== HMG-CoA ==

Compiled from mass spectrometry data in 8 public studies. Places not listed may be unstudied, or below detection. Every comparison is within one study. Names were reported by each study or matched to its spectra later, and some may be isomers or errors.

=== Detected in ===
• embryo (Danio rerio)  1 study
• HepG2 cells (Homo sapiens)  1 study
• CAR T cells (Homo sapiens)  1 study
• BT-474 cells (Homo sapiens)  1 study
• CAL-120 cells (Homo sapiens)  1 study
• HCC1806 cells (Homo sapiens)  1 study
• Hs 578T cells (Homo sapiens)  1 study
• MCF7 cells (Homo sapiens)  1 study
• MDA-MB-468 cells (Homo sapiens)  1 study
• SUM159PT cells (Homo sapiens)  1 study
• MIA PaCa-2 cells (Homo sapiens)  1 study
• IMR-90 cells (Homo sapiens)  1 study
• left ventricle (Homo sapiens)  1 study
• right atrium (Homo sapiens)  1 study
• right ventricle (Homo sapiens)  1 study
• liver (Mus musculus)  1 study
• brown adipose tissue (Mus musculus)  1 study
• liver (Rattus norvegicus)  1 study

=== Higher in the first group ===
• liver of adult male C57BL/6 mice | high-fat diet vs chow diet | 3.8× (n=4)